Protein content of cerebrospinal fluid from young adult C57BL/6J mice [1-437 of 2189]

Cerebrospinal fluid was drawn from the cisterna magna of 3-month-old C57BL/6J mice of both sexes that had been fed a standard control chow for four weeks. Samples with a visible blood pellet after centrifugation were discarded. Proteins were digested and quantified label-free by data-independent acquisition mass spectrometry.

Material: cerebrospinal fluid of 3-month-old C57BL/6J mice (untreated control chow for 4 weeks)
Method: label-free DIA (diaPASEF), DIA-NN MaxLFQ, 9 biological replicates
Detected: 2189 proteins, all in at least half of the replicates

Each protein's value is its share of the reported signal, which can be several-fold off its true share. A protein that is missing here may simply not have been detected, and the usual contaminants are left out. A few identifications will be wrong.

Ttr (Transthyretin): 3.5%; Alb (Albumin): 3.5%; Ptgds (Prostaglandin-H2 D-isomerase): 2.6%; Apoe (Apolipoprotein E): 2.3%; Serpina1e (Alpha-1-antitrypsin 1-5): 2.2%; Cst3 (Cystatin-C): 2%; Tf (Serotransferrin): 1.7%; Serpina1a (Alpha-1-antitrypsin 1-1): 1.7%; Enpp2 (Autotaxin): 1.6%; Agt (Angiotensinogen): 1.5%; Apoa1 (Apolipoprotein A-I): 1.5%.
Sparcl1 (SPARC-like protein 1): 1.4%; Serpina1d (Alpha-1-antitrypsin 1-4): 1.3%; Hpx (Hemopexin): 1.3%; Clu (Clusterin): 1.2%; Chgb (Secretogranin-1): 1.1%; Serpina3k (Serine protease inhibitor A3K): 1.1%; Apod (Apolipoprotein D): 1%; Serpina3n (Serine protease inhibitor A3N): 1%; App (Amyloid-beta precursor protein): 0.97%; Aplp1 (Amyloid beta precursor like protein 1): 0.83%; Gsn (Gelsolin): 0.82%.
Chga (Chromogranin-A): 0.8%; Serpina1b (Alpha-1-antitrypsin 1-2): 0.8%; Hexb (Beta-hexosaminidase subunit beta): 0.79%; Ahsg (Alpha-2-HS-glycoprotein): 0.77%; Serpinc1 (Antithrombin-III): 0.76%; Serpina3m (Serine protease inhibitor A3M): 0.73%; Scg2 (Secretogranin-2): 0.71%; B2m (Beta-2-microglobulin): 0.7%; Apoa4 (Apolipoprotein A-IV): 0.63%; Penk (Proenkephalin-A): 0.59%; Scg3 (Secretogranin-3): 0.59%.
Gc (Vitamin D-binding protein): 0.57%; Kng1 (Kininogen-1): 0.57%; Cdh2 (Cadherin-2): 0.56%; Vgf (Neurosecretory protein VGF): 0.56%; Pcsk1n (ProSAAS): 0.55%; Ckb (Creatine kinase B-type): 0.49%; Gm2a (Ganglioside GM2 activator): 0.48%; Scg5 (Neuroendocrine protein 7B2): 0.47%; Sod1 (Superoxide dismutase [Cu-Zn]): 0.46%; Ncam1 (Neural cell adhesion molecule 1): 0.45%; Orm1 (Alpha-1-acid glycoprotein 1): 0.44%.
Dkk3 (Dickkopf-related protein 3): 0.41%; Ces1c (Carboxylesterase 1C): 0.41%; Slc39a8 (Metal cation symporter ZIP8): 0.41%, seen in 8 of 9; Atp6ap1 (V-type proton ATPase subunit S1): 0.4%; Pltp (Phospholipid transfer protein): 0.39%; Vtn (Vitronectin): 0.38%; Igfbp2 (Insulin-like growth factor-binding protein 2): 0.38%; Ly6h (Lymphocyte antigen 6H): 0.37%; Igkc (Immunoglobulin kappa constant): 0.37%; C3 (Complement C3): 0.36%; Hcrt (Hypocretin neuropeptide precursor): 0.35%.
Thy1 (Thy-1 membrane glycoprotein): 0.33%; Cfd (Complement factor D): 0.33%; Lsamp (Limbic system-associated membrane protein): 0.32%; Clstn3 (Calsyntenin-3): 0.32%; Serping1 (Plasma protease C1 inhibitor): 0.32%; Spp1 (Osteopontin): 0.31%; Cp (Ceruloplasmin): 0.3%; Sparc (SPARC): 0.3%; Psap (Prosaposin): 0.29%; Ntm (Neurotrimin): 0.29%; Bcan (Brevican core protein): 0.29%.
Yipf3 (Protein YIPF3): 0.29%; Cpe (Carboxypeptidase E): 0.29%; Pik3ip1 (Phosphoinositide-3-kinase-interacting protein 1): 0.29%; Apoa2 (Apolipoprotein A-II): 0.28%; Ogn (Mimecan): 0.28%; Serpina6 (Corticosteroid-binding globulin): 0.28%; Mug1 (Murinoglobulin-1): 0.28%; Cfh (Complement factor H): 0.26%; Ctsb (Cathepsin B): 0.25%; Rbp4 (Retinol-binding protein 4): 0.25%; Actg1 (Actin, cytoplasmic 2): 0.25%.
Sst (Somatostatin): 0.24%; Plg (Plasminogen): 0.24%; Nell2 (Protein kinase C-binding protein NELL2): 0.24%; Lyz2 (Lysozyme C-2): 0.24%; A2m (Alpha-2-macroglobulin-P): 0.23%; Cracdl (Capping protein inhibiting regulator of actin like): 0.23%; Aplp2 (Amyloid beta precursor like protein 2): 0.23%; Pkm (Pyruvate kinase PKM): 0.23%; Mb (Myoglobin): 0.22%; Pzp (Pregnancy zone protein): 0.22%; Coch (Cochlin): 0.22%.
Pla2g7 (Platelet-activating factor acetylhydrolase): 0.22%; Igf2 (Insulin-like growth factor 2): 0.21%; Serpini1 (Neuroserpin): 0.21%; Ctss (Cathepsin S): 0.2%; Fn1 (Fibronectin): 0.2%; Clstn1 (Calsyntenin-1): 0.2%; Nbl1 (Neuroblastoma suppressor of tumorigenicity 1): 0.2%; C4b (Complement C4-B): 0.19%; Fam3c (Protein FAM3C): 0.19%; Ldhb (L-lactate dehydrogenase B chain): 0.19%; Gfap (Glial fibrillary acidic protein): 0.19%.
Eno3 (Beta-enolase): 0.19%; Tmsb4x (Thymosin beta-4): 0.18%; Ccn3 (CCN family member 3): 0.18%; Serpinf2 (Alpha-2-antiplasmin): 0.18%; Fbln1 (Fibulin-1): 0.18%; Ctsd (Cathepsin D): 0.18%; Serpinf1 (Pigment epithelium-derived factor): 0.18%; Sez6l2 (Seizure 6-like protein 2): 0.17%; Ighg2b (Immunoglobulin heavy constant gamma 2B): 0.17%; Cntn1 (Contactin-1): 0.17%; Nptxr (Neuronal pentraxin receptor): 0.17%.
Serpind1 (Heparin cofactor 2): 0.17%; Omg (Oligodendrocyte-myelin glycoprotein): 0.17%; Actbl2 (Beta-actin-like protein 2): 0.17%; Ighg3 (Immunoglobulin heavy constant gamma 3): 0.17%; Ecrg4 (Augurin): 0.16%; Pmch (Pro-MCH): 0.16%; Aldoart1 (Fructose-bisphosphate aldolase): 0.16%; Nrcam (Neuronal cell adhesion molecule): 0.16%; Cdh13 (Cadherin-13): 0.16%; Pcolce (Procollagen C-endopeptidase enhancer 1): 0.16%; Clec3b (Tetranectin): 0.16%.
Ctsl (Procathepsin L): 0.16%; Apoh (Beta-2-glycoprotein 1): 0.15%; Ptma (Prothymosin alpha): 0.15%; Gapdh (Glyceraldehyde-3-phosphate dehydrogenase): 0.15%; Pam (Peptidyl-glycine alpha-amidating monooxygenase): 0.15%; Fga (Fibrinogen alpha chain): 0.15%; Ptprz1 (Receptor-type tyrosine-protein phosphatase zeta): 0.15%; Nrxn3 (Neurexin-3): 0.15%; Lyz1 (Lysozyme C-1): 0.14%; Ywhae (14-3-3 protein epsilon): 0.14%; Lum (Lumican): 0.14%.
Igfbp6 (Insulin-like growth factor-binding protein 6): 0.14%; Mup10 (Major urinary protein 10): 0.14%; Nicol1 (NELL2-interacting cell ontogeny regulator 1): 0.14%; Itih2 (Inter-alpha-trypsin inhibitor heavy chain H2): 0.14%; Col1a1 (Collagen alpha-1(I) chain): 0.13%; Tpi1 (Triosephosphate isomerase): 0.13%; Prnp (Major prion protein): 0.13%; Sorl1 (Sortilin-related receptor): 0.13%; Ptprn2 (Receptor-type tyrosine-protein phosphatase N2): 0.12%; Qsox1 (Sulfhydryl oxidase 1): 0.12%; Got1 (Aspartate aminotransferase, cytoplasmic): 0.12%.
Inhca (Inhibitor of carbonic anhydrase): 0.12%; Ca3 (Carbonic anhydrase 3): 0.12%; Cfb (Complement factor B): 0.12%; Negr1 (Neuronal growth regulator 1): 0.12%; Dbi (Acyl-CoA-binding protein): 0.12%; Csf1r (Macrophage colony-stimulating factor 1 receptor): 0.12%; Pglyrp1 (Peptidoglycan recognition protein 1): 0.12%; Uba52 (Ubiquitin-ribosomal protein eL40 fusion protein): 0.12%; Fetub (Fetuin-B): 0.11%; Nrxn1 (Neurexin-1): 0.11%; Pebp1 (Phosphatidylethanolamine-binding protein 1): 0.11%.
Chl1 (Neural cell adhesion molecule L1-like protein): 0.11%; Sema7a (Semaphorin-7A): 0.11%; Sez6l (Seizure 6-like protein): 0.1%; Eno2 (Gamma-enolase): 0.1%; Fstl1 (Follistatin-related protein 1): 0.1%; Gpr37l1 (G-protein coupled receptor 37-like 1): 0.1%; F2 (Prothrombin): 0.1%; Cfi (Complement factor I): 0.1%; Tuba1a (Tubulin alpha-1A chain): 0.099%; Crtac1 (Cartilage acidic protein 1): 0.099%; Cpq (Carboxypeptidase Q): 0.099%.
Tcn2 (Transcobalamin-2): 0.097%; Gapdhs (Glyceraldehyde-3-phosphate dehydrogenase, testis-specific): 0.097%; Pgam2 (Phosphoglycerate mutase 2): 0.096%; Afm (Afamin): 0.096%; Ifnar2 (Interferon alpha/beta receptor 2): 0.095%; Mdh1 (Malate dehydrogenase, cytoplasmic): 0.093%; Nsg1 (Neuronal vesicle trafficking-associated protein 1): 0.092%; Ctsz (Cathepsin Z): 0.091%; Opcml (Opioid binding protein/cell adhesion molecule-like): 0.091%; Nptx1 (Neuronal pentraxin-1): 0.09%; Il1rap (Interleukin-1 receptor accessory protein): 0.089%.
Gstm1 (Glutathione S-transferase Mu 1): 0.088%; Pgghg (Protein-glucosylgalactosylhydroxylysine glucosidase): 0.088%; H2bc14 (Histone H2B type 1-M): 0.088%; Lamp1 (Lysosome-associated membrane glycoprotein 1): 0.087%; Efemp1 (EGF-containing fibulin-like extracellular matrix protein 1): 0.086%; Gstm5 (Glutathione S-transferase Mu 5): 0.085%; Timp2 (Metalloproteinase inhibitor 2): 0.085%; Cadm1 (Cell adhesion molecule 1): 0.085%; Selenop (Selenoprotein P): 0.084%; Fmod (Fibromodulin): 0.084%; Slitrk1 (SLIT and NTRK-like protein 1): 0.084%.
Pgk1 (Phosphoglycerate kinase 1): 0.083%; Myoc (Myocilin): 0.083%; Ambp (Protein AMBP): 0.082%; Dag1 (Dystroglycan 1): 0.081%; Sod3 (Extracellular superoxide dismutase [Cu-Zn]): 0.081%; Pianp (PILR alpha-associated neural protein): 0.081%; Epha4 (Ephrin type-A receptor 4): 0.079%; Cgref1 (Cell growth regulator with EF hand domain protein 1): 0.079%; Cacna2d1 (Voltage-dependent calcium channel subunit alpha-2/delta-1): 0.079%; Txn (Thioredoxin): 0.079%; Eno1 (Alpha-enolase): 0.078%.
Azgp1 (Zinc-alpha-2-glycoprotein): 0.078%; Spock2 (Testican-2): 0.078%; Lgals3bp (Galectin-3-binding protein): 0.077%; Col1a2 (Collagen alpha-2(I) chain): 0.077%; Pdia3 (Protein disulfide-isomerase A3): 0.077%; Lgals1 (Galectin-1): 0.076%; Gpx3 (Glutathione peroxidase 3): 0.076%; Spock1 (Testican-1): 0.075%; Igfbp3 (Insulin-like growth factor-binding protein 3): 0.074%; Fabp3 (Fatty acid-binding protein, heart): 0.073%; Ighg2c (Immunoglobulin heavy constant gamma 2C): 0.073%.
Cntn2 (Contactin-2): 0.073%; Uba1 (Ubiquitin-like modifier-activating enzyme 1): 0.073%; Ywhah (14-3-3 protein eta): 0.072%; Ldha (L-lactate dehydrogenase A chain): 0.072%; Ecm1 (Extracellular matrix protein 1): 0.071%; Col18a1 (Collagen alpha-1(XVIII) chain): 0.071%; Fgg (Fibrinogen gamma chain): 0.071%; Aldoc (Fructose-bisphosphate aldolase C): 0.071%; Lrg1 (Leucine-rich HEV glycoprotein): 0.07%; Npy (Pro-neuropeptide Y): 0.07%; Extl2 (Exostosin-like 2): 0.069%.
H4c1 (Histone H4): 0.068%; Basp1 (Brain acid soluble protein 1): 0.068%; B4gat1 (Beta-1,4-glucuronyltransferase 1): 0.068%; Ggh (Gamma-glutamyl hydrolase): 0.068%; Hrg (Histidine-rich glycoprotein): 0.067%; Hspa5 (Endoplasmic reticulum chaperone BiP): 0.067%; Lrrc4b (Leucine-rich repeat-containing protein 4B): 0.067%; Hspg2 (Basement membrane-specific heparan sulfate proteoglycan core protein): 0.067%; Vstm2a (V-set and transmembrane domain-containing protein 2A): 0.066%; Nucb1 (Nucleobindin-1): 0.065%; Mup21 (Major urinary protein 21): 0.064%.
Gpr37 (Prosaposin receptor GPR37): 0.064%; Tuba4a (Tubulin alpha-4A chain): 0.063%; Ak1 (Adenylate kinase isoenzyme 1): 0.063%; Itm2b (Integral membrane protein 2B): 0.063%; Reln (Reelin): 0.061%; Col3a1 (Collagen alpha-1(III) chain): 0.061%; Prdx6 (Peroxiredoxin-6): 0.06%; Ly86 (Lymphocyte antigen 86): 0.06%; Mt3 (Metallothionein-3): 0.059%; Ctsa (Lysosomal protective protein): 0.058%; Plxdc2 (Plexin domain-containing protein 2): 0.058%.
Calca (Calcitonin): 0.058%; H2az1/H2az2 (Histone H2A.Z): 0.058%; Ywhaz (14-3-3 protein zeta/delta): 0.058%; Pld3 (5'-3' exonuclease PLD3): 0.057%; Calr (Calreticulin): 0.056%; Nppc (C-type natriuretic peptide): 0.056%; Aebp1 (Adipocyte enhancer-binding protein 1): 0.056%; Adamts3 (A disintegrin-like and metallopeptidase (reprolysin type) with thrombospondin type 1 motif, 3): 0.056%; Mbl1 (Mannose-binding protein A): 0.055%; Ptprn (Receptor-type tyrosine-protein phosphatase-like N): 0.055%; Igfbp4 (Insulin-like growth factor-binding protein 4): 0.055%.
Rbp1 (Retinol-binding protein 1): 0.055%; Fgb (Fibrinogen beta chain): 0.055%; Shisa6 (Protein shisa-6): 0.055%; Metrn (Meteorin): 0.055%; C1qb (Complement C1q subcomponent subunit B): 0.055%; Grn (Progranulin): 0.055%; Prrt3 (Proline-rich transmembrane protein 3): 0.054%; Armh4 (Armadillo-like helical domain-containing protein 4): 0.054%; Spon1 (Spondin-1): 0.054%; Aldh1a1 (Aldehyde dehydrogenase 1A1): 0.054%; Tnfrsf21 (Tumor necrosis factor receptor superfamily member 21): 0.053%.
Fabp4 (Fatty acid-binding protein, adipocyte): 0.052%; Dpt (Dermatopontin): 0.051%; Hspa8 (Heat shock cognate 71 kDa protein): 0.05%; Cspg5 (Chondroitin sulfate proteoglycan 5): 0.049%; Vip (VIP peptides): 0.049%; Cfl1 (Cofilin-1): 0.049%; Pi16 (Peptidase inhibitor 16): 0.049%; Ltbp4 (Latent-transforming growth factor beta-binding protein 4): 0.049%; Sdf4 (45 kDa calcium-binding protein): 0.049%; Igfbp7 (Insulin-like growth factor-binding protein 7): 0.048%; Mif (Macrophage migration inhibitory factor): 0.048%.
Man1a1 (Mannosyl-oligosaccharide 1,2-alpha-mannosidase IA): 0.048%; Agrn (Agrin): 0.047%; Pfn1 (Profilin-1): 0.047%; Epdr1 (Mammalian ependymin-related protein 1): 0.047%; Cadm3 (Cell adhesion molecule 3): 0.047%; Nrn1 (Neuritin): 0.046%; Nrxn2 (Neurexin-2): 0.046%; Mup4 (Major urinary protein 4): 0.046%; Wfdc18 (WAP four-disulfide core domain protein 18): 0.046%; Fgfr1 (Fibroblast growth factor receptor 1): 0.045%; Igfbp5 (Insulin-like growth factor-binding protein 5): 0.045%.
Tubb5 (Tubulin beta-5 chain): 0.045%; Sumo2 (Small ubiquitin-related modifier 2): 0.045%; Npm1 (Nucleophosmin): 0.045%; Nme1 (Nucleoside diphosphate kinase A): 0.044%; Lynx1 (Ly-6/neurotoxin-like protein 1): 0.044%; Lbp (Lipopolysaccharide-binding protein): 0.044%; Ighg1 (Ig gamma-1 chain C region, membrane-bound form): 0.043%; P06330 (Ig heavy chain V region AC38 205.12): 0.043%; Npc2 (NPC intracellular cholesterol transporter 2): 0.043%; C5 (Complement C5): 0.043%; Lifr (Leukemia inhibitory factor receptor): 0.043%.
Cntnap2 (Contactin-associated protein-like 2): 0.043%; Cant1 (Soluble calcium-activated nucleotidase 1): 0.043%; Mt1 (Metallothionein-1): 0.042%; Fbln5 (Fibulin-5): 0.042%; Cadm4 (Cell adhesion molecule 4): 0.042%; Hspe1 (10 kDa heat shock protein, mitochondrial): 0.042%; Itih5 (Inter-alpha-trypsin inhibitor heavy chain H5): 0.042%; Vim (Vimentin): 0.041%; Hsp90ab1 (Heat shock protein HSP 90-beta): 0.041%; Prap1 (Proline-rich acidic protein 1): 0.041%; Prdx1 (Peroxiredoxin-1): 0.041%.
Efnb3 (Ephrin-B3): 0.04%; Inafm2 (InaF motif containing 2): 0.04%; Ywhaq (14-3-3 protein theta): 0.04%; Ace (Angiotensin-converting enzyme): 0.04%; Pnoc (Prepronociceptin): 0.039%; Cd44 (CD44 antigen): 0.039%; Man2b1 (Lysosomal alpha-mannosidase): 0.039%; Arhgdia (Rho GDP-dissociation inhibitor 1): 0.039%; Cfhr4 (Complement factor H-related 4): 0.039%; C1qa (Complement C1q subcomponent subunit A): 0.039%; Tubb6 (Tubulin beta-6 chain): 0.038%.
Nptn (Neuroplastin): 0.038%; Rnase4 (Ribonuclease 4): 0.038%; Itm2c (Integral membrane protein 2C): 0.038%; Dcn (Decorin): 0.038%; C1qc (Complement C1q subcomponent subunit C): 0.038%; Akr1b1 (Aldo-keto reductase family 1 member B1): 0.038%; Gfra2 (GDNF family receptor alpha-2): 0.037%; Ptms (Parathymosin): 0.037%; Calb2 (Calretinin): 0.037%; Gpld1 (Phosphatidylinositol-glycan-specific phospholipase D): 0.037%; Ids (Iduronate 2-sulfatase): 0.037%.
Chi3l1 (Chitinase-3-like protein 1): 0.037%; Gstp1 (Glutathione S-transferase P 1): 0.036%; Lcat (Phosphatidylcholine-sterol acyltransferase): 0.036%; Prss3b (trypsin): 0.036%; Iglv1 (Immunoglobulin lambda variable 1): 0.036%; Ighv1-81 (Immunoglobulin heavy variable 1-81): 0.036%; Ighm (Immunoglobulin heavy constant mu): 0.036%; Aqp4 (Aquaporin-4): 0.035%; Ctla2a (Protein CTLA-2-alpha): 0.035%; Nfasc (Neurofascin): 0.035%; Vstm2b (V-set and transmembrane domain-containing protein 2B): 0.035%.
Fgl2 (Fibroleukin): 0.035%; Tgfbi (Transforming growth factor-beta-induced protein ig-h3): 0.035%; Ache (Acetylcholinesterase): 0.034%; Minpp1 (Multiple inositol polyphosphate phosphatase 1): 0.034%; Lman2 (Vesicular integral-membrane protein VIP36): 0.034%; Ncan (Neurocan core protein): 0.034%; C2 (Complement C2): 0.034%; Ptn (Pleiotrophin): 0.034%; Gaa (Lysosomal alpha-glucosidase): 0.033%; Btd (Biotinidase): 0.033%; Sirpa (Tyrosine-protein phosphatase non-receptor type substrate 1): 0.033%.
Prdx2 (Peroxiredoxin-2): 0.033%; Cpb2 (Carboxypeptidase B2): 0.033%; Olfm1 (Noelin): 0.033%; Lgmn (Legumain): 0.033%; Pros1 (Vitamin K-dependent protein S): 0.033%; Aldh1a2 (Retinal dehydrogenase 2): 0.033%; Ucma (Unique cartilage matrix-associated protein): 0.032%; Mydgf (Myeloid-derived growth factor): 0.032%; Plac9 (Placenta-specific protein 9): 0.032%, seen in 8 of 9; Aamdc (Mth938 domain-containing protein): 0.032%; Gpc1 (Glypican-1): 0.032%.
F12 (Coagulation factor XII): 0.032%; Lyve1 (Lymphatic vessel endothelial hyaluronic acid receptor 1): 0.032%; Tmem132a (Transmembrane protein 132A): 0.032%; Man2b2 (Epididymis-specific alpha-mannosidase): 0.032%; H3c1/H3c2 (Histone H3.1): 0.031%; Cfhr2 (Complement factor H-related 2): 0.031%; Efemp2 (EGF-containing fibulin-like extracellular matrix protein 2): 0.031%; Mmp2 (72 kDa type IV collagenase): 0.031%; Iglon5 (IgLON family member 5): 0.031%; Gas6 (Growth arrest-specific protein 6): 0.031%; Trh (Pro-thyrotropin-releasing hormone): 0.031%.
Ncam2 (Neural cell adhesion molecule 2): 0.031%; Eef1a1 (Elongation factor 1-alpha 1): 0.03%; Adamts1 (A disintegrin and metalloproteinase with thrombospondin motifs 1): 0.03%; Klk6 (Kallikrein related-peptidase 6): 0.03%; Ighv1-74 (Immunoglobulin heavy variable V1-74): 0.03%; Tubal3 (Tubulin alpha chain-like 3): 0.03%; Nutf2 (Nuclear transport factor 2): 0.03%; Cntfr (Ciliary neurotrophic factor receptor subunit alpha): 0.03%; Sez6 (Seizure protein 6): 0.03%; Spock3 (Testican-3): 0.03%; Islr (Immunoglobulin superfamily containing leucine-rich repeat protein): 0.03%.
Enpp5 (Ectonucleotide pyrophosphatase/phosphodiesterase family member 5): 0.03%; Prrt2 (Proline-rich transmembrane protein 2): 0.03%; Park7 (Parkinson disease protein 7 homolog): 0.03%; Pgm1 (Phosphoglucomutase-1): 0.029%; Cbln1 (Cerebellin-1): 0.029%; Neo1 (Neogenin): 0.029%; Wfdc2 (WAP four-disulfide core domain protein 2): 0.029%; Mup1 (Major urinary protein 1): 0.029%; C8b (Complement component C8 beta chain): 0.029%; Nid1 (Nidogen-1): 0.029%; Mt2 (Metallothionein-2): 0.028%.
Celsr2 (Cadherin EGF LAG seven-pass G-type receptor 2): 0.028%; Gdi1 (Rab GDP dissociation inhibitor alpha): 0.028%; Edn3 (Endothelin-3): 0.028%; Ccn2 (CCN family member 2): 0.028%; Nid2 (Nidogen-2): 0.028%; Gpr158 (Metabotropic glycine receptor): 0.028%; Plod1 (Procollagen-lysine,2-oxoglutarate 5-dioxygenase 1): 0.028%; Ywhag (14-3-3 protein gamma): 0.028%; Pdyn (Proenkephalin-B): 0.028%; Egfr (Epidermal growth factor receptor): 0.028%; Ctsh (Pro-cathepsin H): 0.028%.
Fkbp1a (Peptidyl-prolyl cis-trans isomerase FKBP1A): 0.028%; Xylt1 (Xylosyltransferase 1): 0.028%; Mfap4 (Microfibril-associated glycoprotein 4): 0.028%; Lfng (Beta-1,3-N-acetylglucosaminyltransferase lunatic fringe): 0.028%; Olfml3 (Olfactomedin-like protein 3): 0.027%; C9 (Complement component C9): 0.027%; Rnaset2a/Rnaset2b (Ribonuclease T2-A): 0.027%; Mup20 (Major urinary protein 20): 0.027%; Pgam1 (Phosphoglycerate mutase 1): 0.027%; Adgrb2 (Adhesion G protein-coupled receptor B2): 0.027%; Tmem132b (Transmembrane protein 132B): 0.027%.
Scrg1 (Scrapie-responsive protein 1): 0.027%; Aco2 (Aconitate hydratase, mitochondrial): 0.027%; C8a (Complement component C8 alpha chain): 0.027%; Lamb2 (Laminin subunit beta-2): 0.027%; Cd200 (OX-2 membrane glycoprotein): 0.027%; Ca2 (Carbonic anhydrase 2): 0.026%; Hk1 (Hexokinase-1): 0.026%; Pon1 (Serum paraoxonase/arylesterase 1): 0.026%; Tgoln1 (Trans-Golgi network integral membrane protein 1): 0.026%; Itih3 (Inter-alpha-trypsin inhibitor heavy chain H3): 0.026%; Ifi30 (Gamma-interferon-inducible lysosomal thiol reductase): 0.026%.
Gda (Guanine deaminase): 0.026%; Tgfbr3 (Transforming growth factor beta receptor type 3): 0.025%; Cx3cl1 (Fractalkine): 0.025%; C8g (Complement component C8 gamma chain): 0.025%, seen in 8 of 9; Orm2 (Alpha-1-acid glycoprotein 2): 0.025%; Kng2 (HMW kininogen-II): 0.025%; Ywhab (14-3-3 protein beta/alpha): 0.025%; Arsb (Arylsulfatase B): 0.025%.

The most abundant proteins are the classic CSF constituents: transthyretin from the choroid plexus, albumin and other plasma-derived proteins, prostaglandin D synthase (beta-trace), apolipoprotein E and cystatin C. Neuronal secretory proteins such as chromogranins, secretogranins, proenkephalin and VGF are also prominent, showing that brain-derived proteins reach the fluid.